Os05g0470800 (Os05g0470800 protein), Oryza sativa [A0A0P0WNS7]

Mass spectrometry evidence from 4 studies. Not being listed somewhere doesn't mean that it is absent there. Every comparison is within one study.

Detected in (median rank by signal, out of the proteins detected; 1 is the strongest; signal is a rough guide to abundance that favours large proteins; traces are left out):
- seed  rank 1700 of 6000 (1 study)
- leaf  rank 3200 of 7700 (4 studies, 1900 to 5300)

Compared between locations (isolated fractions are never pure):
- Oryza sativa | seed vs leaf | 1.6x higher (n=3)